Homo sapiens CDKN2AIP, CDKN2A-interacting protein [Q9NXV6] (entries 1 to 222 of 668)

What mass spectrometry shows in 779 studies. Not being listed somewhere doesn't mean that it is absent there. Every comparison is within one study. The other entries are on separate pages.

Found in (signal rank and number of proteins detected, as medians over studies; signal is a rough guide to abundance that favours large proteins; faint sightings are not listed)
• iPSC-derived midbrain progenitor cells — no. 530 of 6700 (1 study)
• mammary xenograft tumor (Homo sapiens with Mus musculus) — no. 700 of 8100 (1 study)
• ovarian clear cell carcinoma cells — no. 660 of 6100 (1 study)
• CD34+ hematopoietic stem/progenitor cells — no. 730 of 7000 (1 study)
• testis — no. 670 of 5700 (1 study)
• intestine — no. 470 of 2600 (1 study)
• NALM-6 cells — no. 950 of 8100 (1 study)
• SNU-C5 cells (Homo sapiens with Escherichia coli) — no. 1000 of 9100 (1 study)
• A375R cells — no. 840 of 5600 (1 study)
• B cells — no. 750 of 4400 (2 studies, 380 to 1100)
• SNU-C5 cells — no. 1000 of 8000 (1 study)
• MOLT-4 cells — no. 880 of 5600 (2 studies, 880 to 890)
• iPSC-derived neural cells — no. 1100 of 8300 (1 study)
• HCCLM3 cells — no. 920 of 5800 (1 study)
• tumor — no. 990 of 6200 (1 study)
• mesangial cells — no. 1100 of 6800 (1 study)
• KBM-7 cells — no. 1200 of 7500 (1 study)
• MEL202 R625G-DEG cells — no. 1300 of 7900 (1 study)
• cervical squamous cell carcinoma cells — no. 1200 of 6300 (1 study)
• neurons — no. 1200 of 5800 (1 study)
• skin-derived mast cells — no. 990 of 4100 (1 study)
• MFM223 and MDA-MB-231 cells — no. 1300 of 6900 (1 study)
• IGROV1 cells — no. 1100 of 5200 (1 study)
• naive T cells — no. 1200 of 5400 (1 study)
• HFFF-TERT fibroblasts (Homo sapiens with human cytomegalovirus) — no. 1400 of 7300 (1 study)
• embryoid bodies — no. 1400 of 7200 (1 study)
• mobilized peripheral blood CD34+ cells — no. 1500 of 8300 (1 study)
• JeKo-1 cells — no. 1200 of 5500 (1 study)
• Flp-In T-REx 293 cells — no. 1500 of 8300 (1 study)
• NCI-H929 cells — no. 1600 of 8500 (1 study)
• Merkel cell carcinoma xenograft tumor (Homo sapiens with Mus musculus) — no. 1700 of 11000 (1 study)
• memory T cells — no. 1300 of 5500 (1 study)
• OCI-AML2 cells — no. 1200 of 5200 (2 studies, 980 to 1500)
• LPS141 cells — no. 1400 of 6600 (1 study)
• CD8+ CAR-T cells — no. 1400 of 6400 (1 study)
• LM2 cells — no. 1500 of 7400 (1 study)
• RMG-1 cells — no. 900 of 2500 (1 study)
• double-positive cells — no. 1400 of 5800 (1 study)
• T-ALL cells — no. 1600 of 7500 (1 study)
• KM12SM cells — no. 1500 of 6700 (1 study)
• iPSC-derived neuronal cells — no. 1600 of 7600 (1 study)
• 1BR3-hTERT cells — no. 1600 of 7400 (1 study)
• peripheral blood leukocytes — no. 1200 of 4100 (1 study)
• LS180 cells — no. 2000 of 11000 (1 study)
• leukemic stem/progenitor cells — no. 1700 of 7800 (1 study)
• AML blasts — no. 1400 of 5800 (2 studies, 1200 to 1700)
• peripheral blood mononuclear cells — no. 1500 of 5900 (5 studies, 1300 to 2500)
• EOL-1 cells — no. 1500 of 5900 (1 study)
• VCaP cells — no. 1500 of 6300 (2 studies, 1500 to 1600)
• NB1 cells — no. 1800 of 8300 (2 studies, 1100 to 2500)
• HaCaT cells (Homo sapiens with Human alphaherpesvirus 1) — no. 1500 of 5800 (1 study)
• AsPC-1 cells — no. 1200 of 4000 (3 studies, 1100 to 1300)
• OCI-AML5 cells — no. 1500 of 5900 (1 study)
• soleus muscle — no. 1500 of 5800 (1 study)
• NIH:OVCAR-3 cells — no. 1400 of 4900 (1 study)
• peripheral blood leukemia cells — no. 1500 of 5600 (3 studies, 1300 to 1700)
• luminal progenitor cells — no. 1500 of 5800 (1 study)
• RC-K8 cells — no. 1800 of 7800 (1 study)
• MDA-MB-231-LM2 cells — no. 1500 of 5600 (1 study)
• monocyte-derived mature dendritic cells (Homo sapiens with Human alphaherpesvirus 1) — no. 1300 of 3900 (1 study)
• Kasumi-1 cells — no. 1400 of 4500 (3 studies, 820 to 2100)
• mesenchymal stem cells — no. 1700 of 6900 (2 studies, 1200 to 2100)
• K029A cells — no. 1700 of 6600 (1 study)
• peripheral blood AML blasts — no. 1500 of 5500 (1 study)
• iPSC-derived retinal pigment epithelium — no. 1800 of 7600 (1 study)
• mature monocyte-derived dendritic cells (Homo sapiens with human herpesvirus 1) — no. 1300 of 3800 (1 study)
• TIG-3 cells — no. 1700 of 6700 (1 study)
• mature monocyte-derived dendritic cells (Homo sapiens with human herpesvirus 2) — no. 1300 of 3800 (1 study)
• monocyte-derived mature dendritic cells (Homo sapiens with Human alphaherpesvirus 2) — no. 1300 of 3900 (1 study)
• KM12L4a cells — no. 1600 of 5600 (1 study)
• retinal pigment epithelium — no. 1800 of 7100 (1 study)
• HFFF2 cells (Homo sapiens with Human betaherpesvirus 5) — no. 1700 of 6800 (1 study)
• CaOV3 cells — no. 1500 of 5000 (1 study)
• fibroblasts (Homo sapiens with Murine respirovirus) — no. 1800 of 7300 (1 study)
• CD4+ CAR-T cells — no. 1500 of 5100 (1 study)
• fibroblasts (Homo sapiens with human cytomegalovirus) — no. 1700 of 6600 (1 study)
• PL-21 cells — no. 1600 of 5700 (1 study)
• HMC3 cells — no. 1900 of 8100 (2 studies, 1500 to 2300)
• TT cells — no. 1900 of 8100 (1 study)
• SK-N-BE(2) cells — no. 1700 of 6600 (2 studies, 1600 to 1900)
• BT-474 cells — no. 1600 of 5800 (4 studies, 890 to 2600)
• SEM cells — no. 1900 of 8100 (1 study)
• SaOS-2 cells — no. 1600 of 5400 (2 studies, 1100 to 2100)
• spleen — no. 1300 of 3200 (1 study)
• foreskin fibroblasts — no. 1900 of 7200 (1 study)
• SUIT-2.028 cells — no. 930 of 1700 (1 study)
• CD4+ T cells — no. 1900 of 7700 (3 studies, 1100 to 2600)
• SET-2 cells — no. 1700 of 5900 (1 study)
• induced regulatory T cells — no. 1300 of 3500 (1 study)
• HFFF-TERT fibroblasts (Homo sapiens with Human betaherpesvirus 5) — no. 1900 of 7000 (2 studies, 1300 to 2400)
• SKOV3-IP1 cells — no. 1800 of 6300 (1 study)
• OCI-AML3 cells — no. 1600 of 5200 (2 studies, 1100 to 2100)
• synovial membrane — no. 1900 of 7000 (1 study)
• MOLM-13 cells — no. 2000 of 7600 (2 studies, 1800 to 2100)
• A549 cells (Homo sapiens with Simian adenovirus Y25 with Severe acute respiratory syndrome coronavirus 2) — no. 1800 of 6400 (1 study)
• ME-1 cells — no. 1700 of 5800 (1 study)
• pancreatic neuroendocrine neoplasm — no. 1900 of 7000 (1 study)
• LOUCY cells — no. 1400 of 3600 (1 study)
• MKN cells — no. 1100 of 2200 (1 study)
• 293T cells — no. 2000 of 7600 (1 study)
• SK-BR-3 cells — no. 1700 of 5700 (2 studies, 1600 to 1800)
• conventional CD4+ T cells — no. 1300 of 3000 (1 study)
• 293T cells (Homo sapiens with Severe acute respiratory syndrome coronavirus 2) — no. 2000 of 7600 (1 study)
• CD8+ T cells — no. 1100 of 2400 (2 studies, 1100 to 1200)
• MM.1S cells — no. 1800 of 5600 (8 studies, middle half 1600 to 2100)
• HPAC cells — no. 1800 of 6100 (1 study)
• AML cells — no. 1800 of 5800 (4 studies, 1200 to 2600)
• WaGa cells (Homo sapiens with Merkel cell polyomavirus) — no. 1500 of 4200 (1 study)
• chronic lymphocytic leukemia cells — no. 1500 of 3800 (3 studies, 1000 to 2000)
• ML-2 cells — no. 1800 of 5800 (1 study)
• tumor pericytes — no. 1800 of 5600 (1 study)
• CD3+ T cells — no. 1300 of 3100 (1 study)
• CD4+CCR6+ T cells — no. 1700 of 5000 (1 study)
• regulatory T cells — no. 1300 of 3100 (1 study)
• HLE-B3 cells — no. 1600 of 4600 (1 study)
• THP-1 cells — no. 1700 of 5100 (15 studies, middle half 1400 to 2300)
• U937 cells — no. 1800 of 5800 (5 studies, 1200 to 2300)
• telencephalic organoids — no. 1900 of 5900 (1 study)
• giant cell tumor of bone cells — no. 2000 of 7000 (1 study)
• lymphoma cell lines — no. 2300 of 9100 (1 study)
• PNT1A cells — no. 1800 of 5300 (1 study)
• prostate tumor orthograft (Homo sapiens with Mus musculus) — no. 1300 of 3000 (1 study)
• CD34+ bone marrow cells — no. 1600 of 4100 (1 study)
• renal proximal tubular epithelial cells (Homo sapiens with BK polyomavirus) — no. 2100 of 7500 (1 study)
• kidney tubular epithelial cells — no. 2400 of 9200 (1 study)
• glioblastoma stem cells — no. 1400 of 3400 (1 study)
• colon organoids — no. 1800 of 5400 (2 studies, 1600 to 2100)
• HEL92.1.7 cells — no. 1900 of 5800 (1 study)
• NCI-H1568 cells — no. 2100 of 7200 (1 study)
• NBL-S cells — no. 1600 of 3900 (1 study)
• transplanted colon organoids — no. 1700 of 4700 (1 study)
• NCM460 cells — no. 920 of 1300 (1 study)
• activated CD4+ T cells — no. 1500 of 3400 (1 study)
• MV4-11 cells — no. 2000 of 6300 (6 studies, 840 to 2600)
• SK-N-BE(2) cells (Homo sapiens with Human alphaherpesvirus 3) — no. 1900 of 5600 (1 study)
• SUM159PT cells — no. 2000 of 6000 (4 studies, 1600 to 2100)
• MRC-5 cells — no. 1900 of 5900 (1 study)
• monocyte-derived mature dendritic cells — no. 1600 of 3900 (1 study)
• C-28/I2 cells — no. 1600 of 3800 (1 study)
• RKO cells — no. 1900 of 5600 (8 studies, middle half 1600 to 2200)
• induced neurons — no. 2200 of 7600 (3 studies, 1500 to 3000)
• OVSAHO cells — no. 1800 of 5000 (1 study)
• renal proximal tubular epithelial cells — no. 2200 of 7500 (1 study)
• T cells — no. 1700 of 4200 (6 studies, 490 to 2400)
• urothelial cells — no. 2200 of 7500 (1 study)
• low-density neutrophils — no. 1500 of 3200 (1 study)
• naive pluripotent stem cells — no. 1700 of 4300 (1 study)
• Ewing sarcoma xenograft tumors (Homo sapiens with Mus musculus) — no. 1900 of 5600 (1 study)
• urothelial cells (Homo sapiens with BK polyomavirus) — no. 2200 of 7500 (1 study)
• HFFF-TERT fibroblasts — no. 2200 of 6900 (2 studies, 1300 to 3000)
• neural progenitor cells — no. 2200 of 7300 (3 studies, 1500 to 3400)
• Patu-T cells — no. 1400 of 2800 (1 study)
• MRC-5 cells (Homo sapiens with Simian adenovirus Y25 with Severe acute respiratory syndrome coronavirus 2) — no. 2000 of 5900 (1 study)
• HEL cells — no. 1900 of 5500 (1 study)
• Panc-1 cells — no. 2100 of 6600 (5 studies, 1300 to 2700)
• pancreatic duct-like organoids — no. 1900 of 5200 (2 studies)
• HPB-ALL cells — no. 1500 of 3200 (1 study)
• U1 cells (Homo sapiens with Human immunodeficiency virus 1) — no. 2100 of 6400 (1 study)
• TEX cells — no. 2200 of 6800 (1 study)
• RS4;11 cells — no. 2000 of 5800 (1 study)
• GSC456 glioblastoma stem cells — no. 2200 of 7000 (1 study)
• medulloblastoma — no. 2300 of 7700 (2 studies, 2300 to 2400)
• HFFF-TERT fibroblasts (Homo sapiens with Vaccinia virus) — no. 2200 of 6900 (2 studies, 1400 to 3100)
• medulloblastoma tumor — no. 2400 of 8300 (1 study)
• Jurkat cells — no. 2200 of 6500 (13 studies, middle half 1500 to 2600)
• fibroblasts — no. 2300 of 7300 (3 studies, 1800 to 4000)
• HT-1080 cells — no. 2400 of 8200 (3 studies, 1900 to 2400)
• naive B cells — no. 1500 of 3300 (2 studies, 1300 to 1800)
• LS1034 cells — no. 2400 of 7900 (1 study)
• SCC13 cells — no. 1800 of 4400 (1 study)
• OCI-Ly1 cells — no. 2400 of 7900 (1 study)
• MAST109 cells — no. 2500 of 8700 (1 study)
• dermal microvascular endothelial cells — no. 2200 of 6700 (2 studies, 1900 to 2500)
• bone marrow leukemic blasts — no. 1300 of 2200 (1 study)
• KCNR cells — no. 2600 of 8700 (1 study)
• Huh7 cells (Homo sapiens with Severe acute respiratory syndrome coronavirus 2) — no. 2400 of 7600 (1 study)
• T24 cells — no. 2400 of 7700 (2 studies, 2000 to 2800)
• SUIT-2 cells — no. 1300 of 2300 (2 studies, 1200 to 1400)
• HFFF2 cells — no. 2300 of 6700 (1 study)
• PSN1 cells — no. 2600 of 8900 (1 study)
• PLB-985 cells — no. 2100 of 5900 (1 study)
• embryonic stem cells — no. 2400 of 7200 (5 studies, 2000 to 2900)
• brain microvascular endothelial cells — no. 2300 of 6500 (2 studies, 1100 to 3400)
• SK-OV-3 cells — no. 1800 of 4400 (4 studies, 1700 to 2300)
• osteoblasts — no. 2400 of 7100 (1 study)
• KMS-34 cells — no. 1900 of 4700 (1 study)
• Caco-2 cells — no. 2300 of 6800 (3 studies, 1100 to 3500)
• HK-2 cells (Homo sapiens with Severe acute respiratory syndrome coronavirus 2) — no. 1800 of 4300 (1 study)
• thymus — no. 1500 of 3100 (1 study)
• SW1990 cells — no. 2300 of 7000 (1 study)
• LM3 cells — no. 2000 of 5300 (1 study)
• T-REx-293 cells — no. 2700 of 8900 (1 study)
• articular chondrocytes — no. 2400 of 7200 (1 study)
• hematopoietic stem cells — no. 1700 of 3500 (1 study)
• Ishikawa cells — no. 2300 of 6800 (1 study)
• umbilical cord blood — no. 1300 of 2200 (1 study)
• neural stem cells — no. 2600 of 8400 (2 studies, 2000 to 3200)
• SKM-1 cells — no. 2200 of 6000 (1 study)
• THP-1 macrophages — no. 2100 of 5500 (6 studies, 1600 to 3100)
• Mono-Mac-6 cells — no. 2200 of 6000 (1 study)
• UT-7 cells — no. 2200 of 5900 (1 study)
• Burkitt lymphoma tumor — no. 2000 of 4900 (1 study)
• podocytes — no. 1500 of 2900 (1 study)
• LS174T cells — no. 2200 of 6000 (1 study)
• gastric cancer cell lines — no. 2500 of 7500 (1 study)
• SW620 cells — no. 2300 of 6700 (4 studies, 2100 to 2700)
• PeTa cells — no. 1700 of 3700 (1 study)
• bone marrow plasma cells — no. 2000 of 4900 (2 studies, 1600 to 2500)
• NB4 cells — no. 2200 of 6000 (1 study)
• iPSC-derived dopaminergic neurons — no. 2700 of 8800 (1 study)
• THP-1 macrophages (Homo sapiens with Vaccinia virus) — no. 2500 of 7200 (1 study)
• JJN-3 cells — no. 2700 of 8400 (1 study)
• cultured cancer cells — no. 2600 of 8300 (1 study)
• kidney cortex — no. 2300 of 6200 (1 study)
• PEER cells — no. 1700 of 3400 (1 study)
• hTERT RPE-1 cells — no. 2600 of 7800 (2 studies, 2300 to 2900)
• HL-60 cells — no. 2200 of 5500 (4 studies, 1200 to 2500)
• N/TERT-1 keratinocytes — no. 2400 of 6900 (1 study)
• SU.86.86 cells — no. 2600 of 7900 (1 study)
• HepG2 cells — no. 2500 of 7000 (16 studies, middle half 2100 to 3000)
• osteosarcoma cells — no. 2500 of 7100 (1 study)
• SH-SY5Y cells — no. 2600 of 7500 (12 studies, middle half 2400 to 3100)